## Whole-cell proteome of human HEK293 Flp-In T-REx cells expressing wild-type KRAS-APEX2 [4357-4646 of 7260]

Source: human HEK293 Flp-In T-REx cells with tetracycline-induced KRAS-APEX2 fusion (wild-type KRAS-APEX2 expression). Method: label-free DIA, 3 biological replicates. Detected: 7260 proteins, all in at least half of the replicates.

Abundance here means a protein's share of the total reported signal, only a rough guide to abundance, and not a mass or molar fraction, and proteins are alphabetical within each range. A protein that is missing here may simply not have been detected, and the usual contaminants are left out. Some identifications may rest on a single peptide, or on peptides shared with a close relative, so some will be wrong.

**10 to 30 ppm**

| gene | accession | protein |
| --- | --- | --- |
| AAK1/BMP2K | Q2M2I8 | AP2-associated protein kinase 1 |
| ABCC1 | P33527 | Multidrug resistance-associated protein 1 |
| ABLIM1 | O14639 | Actin-binding LIM protein 1 |
| ACSF2 | Q96CM8 | Medium-chain acyl-CoA ligase ACSF2, mitochondrial |
| ADAM15 | Q13444 | Disintegrin and metalloproteinase domain-containing protein 15 |
| ADGRL2 | O95490 | Adhesion G protein-coupled receptor L2 |
| AGO3/AGO2/AGO1 | Q9H9G7 | Protein argonaute-3 |
| AHCTF1 | Q8WYP5 | Protein ELYS |
| AKR1B10 | O60218 | Aldo-keto reductase family 1 member B10 |
| AKT3 | Q9Y243 | RAC-gamma serine/threonine-protein kinase |
| ANAPC5 | Q9UJX4 | Anaphase-promoting complex subunit 5 |
| ANKS1A | Q92625 | Ankyrin repeat and SAM domain-containing protein 1A |
| ANKZF1 | Q9H8Y5 | tRNA endonuclease ANKZF1 |
| ANO6 | Q4KMQ2 | Anoctamin-6 |
| AP1G2 | O75843 | AP-1 complex subunit gamma-like 2 |
| APTX | Q7Z2E3 | Aprataxin |
| ARFIP2 | P53365 | Arfaptin-2 |
| ARG2 | P78540 | Arginase-2, mitochondrial |
| ARHGAP21 | Q5T5U3 | Rho GTPase-activating protein 21 |
| ARHGAP5 | Q13017 | Rho GTPase-activating protein 5 |
| ARID2 | Q68CP9 | AT-rich interactive domain-containing protein 2 |
| ARID3B | Q8IVW6 | AT-rich interactive domain-containing protein 3B |
| ARIH2 | O95376 | E3 ubiquitin-protein ligase ARIH2 |
| ARL14EP | Q8N8R7 | ARL14 effector protein |
| ARL6IP6 | Q8N6S5 | ADP-ribosylation factor-like protein 6-interacting protein 6 |
| ASCC1 | Q8N9N2 | Activating signal cointegrator 1 complex subunit 1 |
| ATG9A | Q7Z3C6 | Autophagy-related protein 9A |
| ATP6V0A2 | Q9Y487 | V-type proton ATPase 116 kDa subunit a 2 |
| AVEN | Q9NQS1 | Cell death regulator Aven |
| B3GAT3 | O94766 | Galactosylgalactosylxylosylprotein 3-beta-glucuronosyltransferase 3 |
| BAG1 | Q99933 | BAG family molecular chaperone regulator 1 |
| BAG5 | Q9UL15 | BAG family molecular chaperone regulator 5 |
| BCAR1 | P56945 | Breast cancer anti-estrogen resistance protein 1 |
| BDH2 | Q9BUT1 | Dehydrogenase/reductase SDR family member 6 |
| BLM | P54132 | RecQ-like DNA helicase BLM |
| BLOC1S1 | P78537 | Biogenesis of lysosome-related organelles complex 1 subunit 1 |
| BORCS6 | Q96GS4 | BLOC-1-related complex subunit 6 |
| CADM4 | Q8NFZ8 | Cell adhesion molecule 4 |
| CALCOCO1 | Q9P1Z2 | Calcium-binding and coiled-coil domain-containing protein 1 |
| CBX2 | Q14781 | Chromobox protein homolog 2 |
| CCDC59 | Q9P031 | Thyroid transcription factor 1-associated protein 26 |
| CCDC91 | Q7Z6B0 | Coiled-coil domain-containing protein 91 |
| CDK16 | Q00536 | Cyclin-dependent kinase 16 |
| CEP55 | Q53EZ4 | Centrosomal protein of 55 kDa |
| CETN3 | O15182 | Centrin-3 |
| CHAC2 | Q8WUX2 | Glutathione-specific gamma-glutamylcyclotransferase 2 |
| CHST14 | Q8NCH0 | Carbohydrate sulfotransferase 14 |
| CIAO2B | Q9Y3D0 | Cytosolic iron-sulfur assembly component 2B |
| CKM | P06732 | Creatine kinase M-type |
| CLCN7 | P51798 | H(+)/Cl(-) exchange transporter 7 |
| CNPY3 | Q9BT09 | Protein canopy homolog 3 |
| COMMD1 | Q8N668 | COMM domain-containing protein 1 |
| COX19 | Q49B96 | Cytochrome c oxidase assembly protein COX19 |
| CPAP | Q9HC77 | Centrosomal P4.1-associated protein |
| CST3 | P01034 | Cystatin-C |
| CWC22 | Q9HCG8 | Pre-mRNA-splicing factor CWC22 homolog |
| DAGLB | Q8NCG7 | Diacylglycerol lipase-beta |
| DCLK1 | O15075 | Serine/threonine-protein kinase DCLK1 |
| DCLK2 | Q8N568 | Serine/threonine-protein kinase DCLK2 |
| DDAH2 | O95865 | Putative hydrolase DDAH2 |
| DDHD2 | O94830 | Triacylglycerol hydrolase DDHD2 |
| DDX59 | Q5T1V6 | Probable ATP-dependent RNA helicase DDX59 |
| DENND4A | Q7Z401 | C-myc promoter-binding protein |
| DGCR8 | Q8WYQ5 | Microprocessor complex subunit DGCR8 |
| DGLUCY | Q7Z3D6 | D-glutamate cyclase, mitochondrial |
| DLG3 | Q92796 | Disks large homolog 3 |
| DMAC2 | Q9NW81 | Distal membrane-arm assembly complex protein 2 |
| DNAJC1 | Q96KC8 | DnaJ homolog subfamily C member 1 |
| DNAJC5 | Q9H3Z4 | DnaJ homolog subfamily C member 5 |
| DOCK1 | Q14185 | Dedicator of cytokinesis protein 1 |
| DPY19L2/DPY19L1 | Q6NUT2 | Probable C-mannosyltransferase DPY19L2 |
| DSN1 | Q9H410 | Kinetochore-associated protein DSN1 homolog |
| DVL1/DVL3/DVL1P1 | O14640 | Segment polarity protein dishevelled homolog DVL-1 |
| DYM | Q7RTS9 | Dymeclin |
| EIF4E2 | O60573 | Eukaryotic translation initiation factor 4E type 2 |
| EIF4ENIF1 | Q9NRA8 | Eukaryotic translation initiation factor 4E transporter |
| EIPR1 | Q53HC9 | EARP and GARP complex-interacting protein 1 |
| ELP4 | Q96EB1 | Elongator complex protein 4 |
| EMB | Q6PCB8 | Embigin |
| EPS8 | Q12929 | Epidermal growth factor receptor kinase substrate 8 |
| ERBIN | Q96RT1 | Erbin |
| ERCC4 | Q92889 | DNA repair endonuclease XPF |
| ERCC6L | Q2NKX8 | DNA excision repair protein ERCC-6-like |
| ERF | P50548 | ETS domain-containing transcription factor ERF |
| EXOC6 | Q8TAG9 | Exocyst complex component 6 |
| FAM107B | Q9H098 | Protein FAM107B |
| FAM20B | O75063 | Glycosaminoglycan xylosylkinase |
| FARP1 | Q9Y4F1 | FERM, ARHGEF and pleckstrin domain-containing protein 1 |
| FIBP | O43427 | Acidic fibroblast growth factor intracellular-binding protein |
| FITM2 | Q8N6M3 | Acyl-coenzyme A diphosphatase FITM2 |
| FNDC3A | Q9Y2H6 | Fibronectin type-III domain-containing protein 3A |
| FTSJ1 | Q9UET6 | tRNA (cytidine(32)/guanosine(34)-2'-O)-methyltransferase |
| FUCA1 | P04066 | Tissue alpha-L-fucosidase |
| GALNT3 | Q14435 | Polypeptide N-acetylgalactosaminyltransferase 3 |
| GOLGA2 | Q08379 | Golgin subfamily A member 2 |
| GOLGA5 | Q8TBA6 | Golgin subfamily A member 5 |
| GOLM2 | Q6P4E1 | Protein GOLM2 |
| GOLPH3L | Q9H4A5 | Golgi phosphoprotein 3-like |
| GPATCH11 | Q8N954 | G patch domain-containing protein 11 |
| GPRIN1 | Q7Z2K8 | G protein-regulated inducer of neurite outgrowth 1 |
| GPX8 | Q8TED1 | Probable glutathione peroxidase 8 |
| GSE1 | Q14687 | Genetic suppressor element 1 |
| GTF2H2/GTF2H2C | Q13888 | General transcription factor IIH subunit 2 |
| HAUS1 | Q96CS2 | HAUS augmin-like complex subunit 1 |
| HAUS3 | Q68CZ6 | HAUS augmin-like complex subunit 3 |
| HDHD2 | Q9H0R4 | Haloacid dehalogenase-like hydrolase domain-containing protein 2 |
| HEATR6 | Q6AI08 | HEAT repeat-containing protein 6 |
| HELZ | P42694 | Probable helicase with zinc finger domain |
| HEMK2 | Q9Y5N5 | Methyltransferase HEMK2 |
| HOXA13 | P31271 | Homeobox protein Hox-A13 |
| HSCB | Q8IWL3 | Iron-sulfur cluster co-chaperone protein HscB |
| INTS1 | Q8N201 | Integrator complex subunit 1 |
| INTS8 | Q75QN2 | Integrator complex subunit 8 |
| IRF2BPL | Q9H1B7 | Probable E3 ubiquitin-protein ligase IRF2BPL |
| ITSN1 | Q15811 | Intersectin-1 |
| IVNS1ABP | Q9Y6Y0 | Influenza virus NS1A-binding protein |
| JTB | O76095 | Protein JTB |
| KDM3A | Q9Y4C1 | Lysine-specific demethylase 3A |
| KIF3A | Q9Y496 | Kinesin-like protein KIF3A |
| KIF3C/KIF3B | O14782 | Kinesin-like protein KIF3C |
| KLHDC4 | Q8TBB5 | Kelch domain-containing protein 4 |
| KMT2D | O14686 | Histone-lysine N-methyltransferase 2D |
| LAMTOR5 | O43504 | Ragulator complex protein LAMTOR5 |
| LGMN | Q99538 | Legumain |
| LHPP | Q9H008 | Phospholysine phosphohistidine inorganic pyrophosphate phosphatase |
| LIPA | P38571 | Lysosomal acid lipase/cholesteryl ester hydrolase |
| LSM14B | Q9BX40 | Protein LSM14 homolog B |
| LTBP4 | Q8N2S1 | Latent-transforming growth factor beta-binding protein 4 |
| LUZP1 | Q86V48 | Leucine zipper protein 1 |
| MAN1A1 | P33908 | Mannosyl-oligosaccharide 1,2-alpha-mannosidase IA |
| MAP1A | P78559 | Microtubule-associated protein 1A |
| MAPK13 | O15264 | Mitogen-activated protein kinase 13 |
| MAPKAPK2 | P49137 | MAP kinase-activated protein kinase 2 |
| MAU2 | Q9Y6X3 | MAU2 chromatid cohesion factor homolog |
| MCUB | Q9NWR8 | Calcium uniporter regulatory subunit MCUb, mitochondrial |
| MED10 | Q9BTT4 | Mediator of RNA polymerase II transcription subunit 10 |
| MED20 | Q9H944 | Mediator of RNA polymerase II transcription subunit 20 |
| MED23 | Q9ULK4 | Mediator of RNA polymerase II transcription subunit 23 |
| MED30 | Q96HR3 | Mediator of RNA polymerase II transcription subunit 30 |
| METTL14 | Q9HCE5 | N(6)-adenosine-methyltransferase non-catalytic subunit METTL14 |
| METTL17 | Q9H7H0 | Ribosome assembly protein METTL17, mitochondrial |
| METTL26 | Q96S19 | Methyltransferase-like 26 |
| MEX3C/MEX3B/MEX3D/… | Q5U5Q3 | RNA-binding E3 ubiquitin-protein ligase MEX3C |
| MGRN1/RNF157 | O60291 | E3 ubiquitin-protein ligase MGRN1 |
| MICU2 | Q8IYU8 | Calcium uptake protein 2, mitochondrial |
| MIOS | Q9NXC5 | GATOR2 complex protein MIOS |
| MIS12 | Q9H081 | Protein MIS12 homolog |
| MIS18A | Q9NYP9 | Protein Mis18-alpha |
| MLYCD | O95822 | Malonyl-CoA decarboxylase, mitochondrial |
| MMS22L | Q6ZRQ5 | Protein MMS22-like |
| MPP2 | Q14168 | MAGUK p55 subfamily member 2 |
| MPV17L2 | Q567V2 | Mpv17-like protein 2 |
| MSMO1 | Q15800 | Methylsterol monooxygenase 1 |
| MTARC1 | Q5VT66 | Mitochondrial amidoxime-reducing component 1 |
| MTERF3 | Q96E29 | Transcription termination factor 3, mitochondrial |
| MTIF2 | P46199 | Translation initiation factor IF-2, mitochondrial |
| MTNAP1 | Q9BSJ5 | Mitochondrial nucleoid-associated protein 1 |
| MYL1/MYL3 | P05976 | Myosin light chain 1/3, skeletal muscle isoform |
| MYL6B | P14649 | Myosin light chain 6B |
| MYO1E | Q12965 | Unconventional myosin-Ie |
| MZT2A | Q6P582 | Mitotic-spindle organizing protein 2A |
| NAA30 | Q147X3 | N-alpha-acetyltransferase 30 |
| NDUFAB1 | O14561 | Acyl carrier protein, mitochondrial |
| NFKBIB | Q15653 | NF-kappa-B inhibitor beta |
| NOL8 | Q76FK4 | Nucleolar protein 8 |
| NOM1 | Q5C9Z4 | Nucleolar MIF4G domain-containing protein 1 |
| NOP9 | Q86U38 | Nucleolar protein 9 |
| NOTCH2 | Q04721 | Neurogenic locus notch homolog protein 2 |
| NRGN | Q92686 | Neurogranin |
| NSL1 | Q96IY1 | Kinetochore-associated protein NSL1 homolog |
| NSMCE1 | Q8WV22 | Non-structural maintenance of chromosomes element 1 homolog |
| NSRP1 | Q9H0G5 | Nuclear speckle splicing regulatory protein 1 |
| OTUD4 | Q01804 | OTU domain-containing protein 4 |
| OTULINL | Q9NUU6 | Inactive ubiquitin thioesterase OTULINL |
| PALD1 | Q9ULE6 | Paladin |
| PARD3 | Q8TEW0 | Partitioning defective 3 homolog |
| PATL1 | Q86TB9 | Protein PAT1 homolog 1 |
| PCCA | P05165 | Propionyl-CoA carboxylase alpha chain, mitochondrial |
| PDLIM3 | Q53GG5 | PDZ and LIM domain protein 3 |
| PEX1 | O43933 | Peroxisomal ATPase PEX1 |
| PEX3 | P56589 | Peroxisomal biogenesis factor 3 |
| PGM5 | Q15124 | Phosphoglucomutase-like protein 5 |
| PHACTR2 | O75167 | Phosphatase and actin regulator 2 |
| PHKB | Q93100 | Phosphorylase b kinase regulatory subunit beta |
| PIK3C2A | O00443 | Phosphatidylinositol 4-phosphate 3-kinase C2 domain-containing subunit alpha |
| PIP5K1C/PIP5K1A/PIPSL | O60331 | Phosphatidylinositol 4-phosphate 5-kinase type-1 gamma |
| PNPLA8 | Q9NP80 | Calcium-independent phospholipase A2-gamma |
| POGLUT1 | Q8NBL1 | Protein O-glucosyltransferase 1 |
| PPIL2 | Q13356 | RING-type E3 ubiquitin-protein ligase PPIL2 |
| PPIP5K2 | O43314 | Inositol hexakisphosphate and diphosphoinositol-pentakisphosphate kinase 2 |
| PPM1H | Q9ULR3 | Protein phosphatase 1H |
| PPP1R3D | O95685 | Protein phosphatase 1 regulatory subunit 3D |
| PPP2R2D | Q66LE6 | Serine/threonine-protein phosphatase 2A 55 kDa regulatory subunit B delta isoform |
| PPP6R2 | O75170 | Serine/threonine-protein phosphatase 6 regulatory subunit 2 |
| PRKD3/PRKD2 | O94806 | Serine/threonine-protein kinase D3 |
| PROSER2 | Q86WR7 | Proline and serine-rich protein 2 |
| PUM2 | Q8TB72 | Pumilio homolog 2 |
| QPCTL | Q9NXS2 | Glutaminyl-peptide cyclotransferase-like protein |
| RAB23 | Q9ULC3 | Ras-related protein Rab-23 |
| RAB39A | Q14964 | Ras-related protein Rab-39A |
| RAB3D | O95716 | Ras-related protein Rab-3D |
| RADX | Q6NSI4 | RPA-related protein RADX |
| RAP2C | Q9Y3L5 | Ras-related protein Rap-2c |
| RAPGEF6 | Q8TEU7 | Rap guanine nucleotide exchange factor 6 |
| RBM45 | Q8IUH3 | RNA-binding protein 45 |
| RCOR3 | Q9P2K3 | REST corepressor 3 |
| RETSAT | Q6NUM9 | All-trans-retinol 13,14-reductase |
| RIMOC1 | A6NDU8 | RAB7A-interacting MON1-CCZ1 complex subunit 1 |
| RNF14 | Q9UBS8 | E3 ubiquitin-protein ligase RNF14 |
| RPUSD2 | Q8IZ73 | Pseudouridylate synthase RPUSD2 |
| RRP7A | Q9Y3A4 | Ribosomal RNA-processing protein 7 homolog A |
| RUSF1 | Q96GQ5 | RUS family member 1 |
| SAMD1 | Q6SPF0 | Sterile alpha motif domain-containing protein 1 |
| SAPCD2 | Q86UD0 | Suppressor APC domain-containing protein 2 |
| SATB1/SATB2 | Q01826 | DNA-binding protein SATB1 |
| SDC4 | P31431 | Syndecan-4 |
| SDR39U1 | Q9NRG7 | Epimerase family protein SDR39U1 |
| SETD1A | O15047 | Histone-lysine N-methyltransferase SETD1A |
| SETDB1 | Q15047 | Histone-lysine N-methyltransferase SETDB1 |
| SHOC2 | Q9UQ13 | Leucine-rich repeat protein SHOC-2 |
| SHPRH | Q149N8 | E3 ubiquitin-protein ligase SHPRH |
| SIRT5 | Q9NXA8 | NAD-dependent protein deacylase sirtuin-5, mitochondrial |
| SLAIN2 | Q9P270 | SLAIN motif-containing protein 2 |
| SLC17A5 | Q9NRA2 | Sialin |
| SLC25A17 | O43808 | Peroxisomal membrane protein PMP34 |
| SLC25A33 | Q9BSK2 | Solute carrier family 25 member 33 |
| SLC27A3 | Q5K4L6 | Long-chain fatty acid transport protein 3 |
| SLC27A4 | Q6P1M0 | Long-chain fatty acid transport protein 4 |
| SLC39A10 | Q9ULF5 | Zinc transporter ZIP10 |
| SLC6A15 | Q9H2J7 | Sodium-dependent neutral amino acid transporter B(0)AT2 |
| SLU7 | O95391 | Pre-mRNA-splicing factor SLU7 |
| SMC1B | Q8NDV3 | Structural maintenance of chromosomes protein 1B |
| SMG9 | Q9H0W8 | Nonsense-mediated mRNA decay factor SMG9 |
| SNX17 | Q15036 | Sorting nexin-17 |
| SNX18 | Q96RF0 | Sorting nexin-18 |
| SNX4 | O95219 | Sorting nexin-4 |
| SPG21 | Q9NZD8 | Maspardin |
| SPIN1 | Q9Y657 | Spindlin-1 |
| SSBP3 | Q9BWW4 | Single-stranded DNA-binding protein 3 |
| STAU2 | Q9NUL3 | Double-stranded RNA-binding protein Staufen homolog 2 |
| SUDS3 | Q9H7L9 | Sin3 histone deacetylase corepressor complex component SDS3 |
| SUGP1 | Q8IWZ8 | SURP and G-patch domain-containing protein 1 |
| SWAP70 | Q9UH65 | Switch-associated protein 70 |
| SYP | P08247 | Synaptophysin |
| TACC1 | O75410 | Transforming acidic coiled-coil-containing protein 1 |
| TARBP2 | Q15633 | RISC-loading complex subunit TARBP2 |
| TASOR | Q9UK61 | Protein TASOR |
| TBC1D9B | Q66K14 | TBC1 domain family member 9B |
| TBPL1 | P62380 | TATA box-binding protein-like 1 |
| TCF25 | Q9BQ70 | Ribosome quality control complex subunit TCF25 |
| TEX30 | Q5JUR7 | Testis-expressed protein 30 |
| TFCP2L1 | Q9NZI6 | Transcription factor CP2-like protein 1 |
| TFDP1 | Q14186 | Transcription factor Dp-1 |
| TIMELESS | Q9UNS1 | Protein timeless homolog |
| TIPIN | Q9BVW5 | TIMELESS-interacting protein |
| TMEM115 | Q12893 | Transmembrane protein 115 |
| TOMM40L | Q969M1 | Mitochondrial import receptor subunit TOM40B |
| TOP3B | O95985 | DNA topoisomerase 3-beta-1 |
| TPBG | Q13641 | Trophoblast glycoprotein |
| TRIM11 | Q96F44 | E3 ubiquitin-protein ligase TRIM11 |
| TRIM4 | Q9C037 | E3 ubiquitin-protein ligase TRIM4 |
| TRIP10 | Q15642 | Cdc42-interacting protein 4 |
| TRIP4 | Q15650 | Activating signal cointegrator 1 |
| TRMT11 | Q7Z4G4 | tRNA (guanine(10)-N(2))-methyltransferase TRMT11 |
| TXN2 | Q99757 | Thioredoxin, mitochondrial |
| UBAC1 | Q9BSL1 | Ubiquitin-associated domain-containing protein 1 |
| UBAC2 | Q8NBM4 | Ubiquitin-associated domain-containing protein 2 |
| UBE2E3 | Q969T4 | Ubiquitin-conjugating enzyme E2 E3 |
| UBIAD1 | Q9Y5Z9 | UbiA prenyltransferase domain-containing protein 1 |
| UBR2 | Q8IWV8 | E3 ubiquitin-protein ligase UBR2 |
| UCK1 | Q9HA47 | Uridine-cytidine kinase 1 |
| UFSP2 | Q9NUQ7 | Ufm1-specific protease 2 |
| UGT8 | Q16880 | 2-hydroxyacylsphingosine 1-beta-galactosyltransferase |
| ULK3 | Q6PHR2 | Serine/threonine-protein kinase ULK3 |
| UQCC3 | Q6UW78 | Ubiquinol-cytochrome-c reductase complex assembly factor 3 |
| VHL | P40337 | von Hippel-Lindau disease tumor suppressor |
| VPS13A | Q96RL7 | Intermembrane lipid transfer protein VPS13A |
| VPS26C | O14972 | Vacuolar protein sorting-associated protein 26C |
| VPS35L | Q7Z3J2 | VPS35 endosomal protein-sorting factor-like |
| VPS50 | Q96JG6 | Syndetin |
| VPS72 | Q15906 | Vacuolar protein sorting-associated protein 72 homolog |
| VTI1B | Q9UEU0 | Vesicle transport through interaction with t-SNAREs homolog 1B |
| XRCC3 | O43542 | DNA repair protein XRCC3 |
| YIPF4 | Q9BSR8 | Protein YIPF4 |
| ZCCHC17 | Q9NP64 | Zinc finger CCHC domain-containing protein 17 |
| ZNF106 | Q9H2Y7 | Zinc finger protein 106 |
| ZNF579 | Q8NAF0 | Zinc finger protein 579 |
| ZNF593 | O00488 | Zinc finger protein 593 |
| ZNF711 | Q9Y462 | Zinc finger protein 711 |
| ZNF740 | Q8NDX6 | Zinc finger protein 740 |